## LOC_Os03g61810 (Guanine deaminase, putative, expressed) in Oryza sativa [Q75LI1]

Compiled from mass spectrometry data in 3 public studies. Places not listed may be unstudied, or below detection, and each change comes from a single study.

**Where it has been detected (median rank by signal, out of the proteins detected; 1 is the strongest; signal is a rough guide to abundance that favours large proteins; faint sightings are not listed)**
  leaf (Oryza sativa with Magnaporthe oryzae); no. 1600 of 2300 (1 study)
  shoot; no. 2200 of 4300 (1 study)
  shoot (Oryza sativa with Rhizoctonia solani); no. 2300 of 4300 (1 study)
  leaf; no. 2600 of 4500 (2 studies, 1800 to 3400)